Title: PIH1, Protein interacting with Hsp90 1, Saccharomyces cerevisiae [P38768]

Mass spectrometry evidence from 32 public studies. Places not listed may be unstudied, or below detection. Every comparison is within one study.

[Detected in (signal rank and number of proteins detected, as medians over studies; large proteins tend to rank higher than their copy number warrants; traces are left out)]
- meiotic cells  rank 1500 of 2600 (1 study)
- cultured cells  rank 2100 of 3800 (30 studies, middle half 1800 to 2400)

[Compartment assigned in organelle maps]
- cytosol  yeast cells

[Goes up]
- Saccharomyces cerevisiae cells | 42 °C for 60 min vs 25 °C, Hsf1-depleted Msn2/4-deleted cells | 3.2× (n=3)